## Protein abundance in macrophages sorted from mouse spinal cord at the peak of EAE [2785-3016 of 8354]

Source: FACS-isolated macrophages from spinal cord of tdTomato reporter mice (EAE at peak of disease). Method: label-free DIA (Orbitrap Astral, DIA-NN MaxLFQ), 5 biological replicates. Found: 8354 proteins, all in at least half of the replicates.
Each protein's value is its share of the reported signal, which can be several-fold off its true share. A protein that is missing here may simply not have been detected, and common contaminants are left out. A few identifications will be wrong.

rank,gene,amount (ppm),found_in
2785,Cisd1,28,5/5
2786,Trmt1,28,5/5
2787,Crnkl1,28,5/5
2788,Bud31,28,5/5
2789,Mroh1,28,5/5
2790,Ubap2l,28,5/5
2791,Mtnd1,28,5/5
2792,Atp2c1,28,5/5
2793,Cul5,28,5/5
2794,Spg7,28,5/5
2795,Tgfbi,28,5/5
2796,Mia3,28,5/5
2797,Lrrc57,28,5/5
2798,Pdhx,28,5/5
2799,Tor4a,28,5/5
2800,Atf1,28,5/5
2801,Suclg2,28,5/5
2802,Trappc13,28,5/5
2803,Rhob,28,5/5
2804,Vcpip1,28,5/5
2805,Cdk9,28,5/5
2806,Pla2g7,28,5/5
2807,Ppp2r1b,28,5/5
2808,Q9D937,28,5/5
2809,Eipr1,27,5/5
2810,Gtf2i,27,5/5
2811,Mtmr9,27,5/5
2812,Fuca2,27,5/5
2813,Sart1,27,5/5
2814,Ascc3,27,5/5
2815,Ppp4r1,27,5/5
2816,Maoa,27,5/5
2817,Ppm1h,27,5/5
2818,Ppp4r2,27,5/5
2819,Q3TQI7,27,5/5
2820,Abat,27,5/5
2821,Tbc1d2,27,5/5
2822,Cmip,27,5/5
2823,Srsf9,27,5/5
2824,Gbe1,27,5/5
2825,Cln8,27,5/5
2826,Wdr73,27,5/5
2827,Ik,27,5/5
2828,Eml3,27,5/5
2829,Isg20,27,5/5
2830,Gopc,27,5/5
2831,Bst1,27,5/5
2832,Ndc1,27,5/5
2833,Dock7,27,5/5
2834,Atl2,27,5/5
2835,Znf638,27,5/5
2836,Jak2,27,5/5
2837,Trappc1,27,5/5
2838,Abcb1a,27,5/5
2839,Mvd,27,5/5
2840,Xpo7,27,5/5
2841,Rnf14,27,5/5
2842,Tmem14c,27,5/5
2843,Mcu,27,5/5
2844,Trmt61a,27,5/5
2845,Prtn3,27,5/5
2846,Ddx18,27,5/5
2847,Eif4a2,27,5/5
2848,Chmp5,27,5/5
2849,Frmd8,27,5/5
2850,Sqstm1,27,5/5
2851,Exoc8,27,5/5
2852,Ampd3,27,5/5
2853,Clasp1,27,5/5
2854,Rnasel,27,5/5
2855,Traf2,27,5/5
2856,Ikzf1,27,5/5
2857,Tmem63a,27,5/5
2858,Ublcp1,27,5/5
2859,Clec10a,26,5/5
2860,Ube2b,26,4/5
2861,Clcn7,26,5/5
2862,Eif4e3,26,5/5
2863,Med12,26,5/5
2864,Kng1,26,4/5
2865,Slc35f6,26,5/5
2866,Pld2,26,5/5
2867,Zdhhc13,26,5/5
2868,Pik3c3,26,5/5
2869,Ufsp2,26,5/5
2870,Myd88,26,5/5
2871,Trip10,26,5/5
2872,Polr2k,26,4/5
2873,Hmga1,26,5/5
2874,Slc37a2,26,5/5
2875,Rbx1,26,5/5
2876,Pum2,26,5/5
2877,Babam2,26,5/5
2878,Mef2a,26,5/5
2879,Lrrc47,26,5/5
2880,Clptm1l,26,5/5
2881,Hpf1,26,5/5
2882,Pde8a,26,5/5
2883,Cir1,26,5/5
2884,Tfam,26,5/5
2885,Mcm3ap,26,5/5
2886,Nt5c2,26,5/5
2887,Chid1,26,5/5
2888,Ndrg1,26,5/5
2889,Hibadh,26,5/5
2890,Pfdn2,26,5/5
2891,Gpld1,26,5/5
2892,Nt5e,26,5/5
2893,Acp6,26,5/5
2894,Rbck1,26,5/5
2895,Slc25a18,26,5/5
2896,Cdk5,26,5/5
2897,Ndufs4,26,5/5
2898,Zzef1,26,5/5
2899,Naa20,26,5/5
2900,Exoc7,26,5/5
2901,Elp1,26,5/5
2902,Mgat1,26,5/5
2903,Gfm1,26,5/5
2904,Cryz,26,5/5
2905,Setd3,26,5/5
2906,Rin3,26,5/5
2907,Selenof,26,5/5
2908,Relb,26,5/5
2909,Spi1,26,5/5
2910,Emd,26,5/5
2911,Tax1bp3,26,5/5
2912,Tmem11,26,5/5
2913,Rhot2,26,5/5
2914,Dennd4b,25,5/5
2915,Dmac1,25,5/5
2916,Rap2a,25,5/5
2917,Tradd,25,5/5
2918,Cblb,25,5/5
2919,Nipbl,25,5/5
2920,Ibtk,25,5/5
2921,Iws1,25,5/5
2922,Lonp2,25,5/5
2923,Exosc8,25,5/5
2924,Sash1,25,5/5
2925,Rasa3,25,5/5
2926,Adgre1,25,5/5
2927,Enpp4,25,5/5
2928,Ube3a,25,5/5
2929,Gbp4,25,5/5
2930,Metap1,25,5/5
2931,Psmf1,25,5/5
2932,Pdlim7,25,5/5
2933,Klc1,25,5/5
2934,Bsg,25,5/5
2935,Mrpl19,25,5/5
2936,Msra,25,5/5
2937,Rab24,25,5/5
2938,Mpi,25,5/5
2939,Inpp5f,25,5/5
2940,Mthfs,25,5/5
2941,Chuk,25,5/5
2942,Cwc25,25,5/5
2943,Btf3l4,25,5/5
2944,Aaas,25,5/5
2945,Fuca1,25,5/5
2946,Dcp1a,25,5/5
2947,Mob4,25,5/5
2948,Brd3,25,5/5
2949,Xrn1,25,5/5
2950,Igf2r,25,5/5
2951,Kmo,25,5/5
2952,Gcat,25,5/5
2953,Ndufb8,25,5/5
2954,Prkag1,25,5/5
2955,Wdr11,25,5/5
2956,Ppp1r11,25,5/5
2957,Specc1,25,5/5
2958,Psph,25,5/5
2959,Tbc1d17,25,5/5
2960,Prxl2b,25,5/5
2961,Ncbp2,25,5/5
2962,Armt1,25,5/5
2963,Zbtb8os,25,5/5
2964,Usp47,25,5/5
2965,Fndc3a,25,5/5
2966,Thyn1,25,5/5
2967,Ecm1,25,5/5
2968,Rwdd1,25,5/5
2969,Armc8,25,5/5
2970,Golga5,25,5/5
2971,Atp5pf,25,5/5
2972,Trim12a,25,5/5
2973,Anapc1,25,5/5
2974,Vps53,24,5/5
2975,Iqsec1,24,5/5
2976,Syne3,24,5/5
2977,Tbca,24,5/5
2978,Unc45a,24,5/5
2979,S100a8,24,5/5
2980,Mrpl37,24,5/5
2981,Golga2,24,5/5
2982,Eps15l1,24,5/5
2983,Yipf4,24,5/5
2984,Rpp14,24,5/5
2985,Rbm15,24,5/5
2986,Txnip,24,5/5
2987,Sash3,24,5/5
2988,Fgd2,24,5/5
2989,Smap1,24,5/5
2990,Retreg3,24,5/5
2991,Wdr12,24,5/5
2992,Syvn1,24,5/5
2993,Vmp1,24,5/5
2994,Gsk3a,24,5/5
2995,Cnpy4,24,5/5
2996,Sfxn5,24,5/5
2997,Arb2a,24,5/5
2998,Ciao1,24,5/5
2999,Cert1,24,5/5
3000,IntS13,24,5/5
3001,Ak3,24,5/5
3002,Tbcc,24,5/5
3003,Acot8,24,5/5
3004,Pld1,24,5/5
3005,Tprg1l,24,5/5
3006,Bid,24,5/5
3007,Eef1e1,24,5/5
3008,Fyco1,24,5/5
3009,Itgav,24,5/5
3010,Igkc,24,5/5
3011,Coasy,24,5/5
3012,Tgfbr1,24,5/5
3013,Adar,24,5/5
3014,Pnpt1,24,5/5
3015,Tex264,24,5/5
3016,Abcd3,24,5/5